Title: Arabidopsis thaliana At5g01210 (AT5g01210/F7J8_190)

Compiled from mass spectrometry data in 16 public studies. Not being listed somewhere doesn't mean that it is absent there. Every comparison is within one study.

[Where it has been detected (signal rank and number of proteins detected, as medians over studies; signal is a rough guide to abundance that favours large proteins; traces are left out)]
whole plant — #1900 of 5100 (2 studies, 1900 to 2000)
seedling — #2600 of 6000 (6 studies, 1600 to 4300)
root — #2700 of 6600 (5 studies, 1700 to 3900)
shoot — #3000 of 6100 (2 studies, 2500 to 3600)

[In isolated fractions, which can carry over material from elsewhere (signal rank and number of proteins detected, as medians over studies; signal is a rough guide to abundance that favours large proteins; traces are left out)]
hypocotyl, cytosol — #390 of 2900 (1 study)

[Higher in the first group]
roots of 11-day-old Arabidopsis thaliana seedlings; 10 mM KNO3 vs 1 mM KNO3, in Col-0 wild type: 1.5× (n=4)
12-day-old Arabidopsis thaliana seedlings; snap33-1 mutant vs wild type: 3× (n=3)
shoots of Arabidopsis thaliana seedlings; 48 h phosphate resupply vs continued phosphate starvation: 2.5× (n=4)
Arabidopsis thaliana plants; carbon starvation vs control with carbon, in atg5 knockout: 2.3× (n=4)

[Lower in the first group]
Arabidopsis thaliana suspension cell cultures; phosphate vs phosphate-starved: quantified only in starved (n=4)
Arabidopsis thaliana suspension cell cultures; phosphite vs phosphate-starved: 2.3× (n=4)
roots of 21-day-old Arabidopsis thaliana Col-0 seedlings; 300 mM mannitol (24 h) vs control medium: 1.8× (n=3)
roots of 21-day-old Arabidopsis thaliana Col-0 seedlings; 150 mM NaCl (24 h) vs control medium: 1.8× (n=3)
whole seedlings of Arabidopsis thaliana Col-0 grown 3 days in the dark; 24 h white light vs 0 h (etiolated): 1.6× (n=3)
whole seedlings of Arabidopsis thaliana Col-0 grown 3 days in the dark; 48 h white light vs 0 h (etiolated): 3.6× (n=3)
whole seedlings of Arabidopsis thaliana Col-0 grown 3 days in the dark; 72 h white light vs 0 h (etiolated): 3× (n=3)
whole seedlings of Arabidopsis thaliana Col-0 grown 3 days in the dark; 96 h white light vs 0 h (etiolated): 3.7× (n=3)
3-day-old Arabidopsis thaliana seedlings; heterozygous uS10c deletion vs wild type: 1.9× (n=3)
Arabidopsis thaliana plants; carbon starvation vs control with carbon, in atg8 nine-gene mutant: 1.6× (n=4)
Arabidopsis thaliana plants; nitrogen starvation vs control with nitrogen, in atg8 nine-gene mutant: 1.9× (n=4)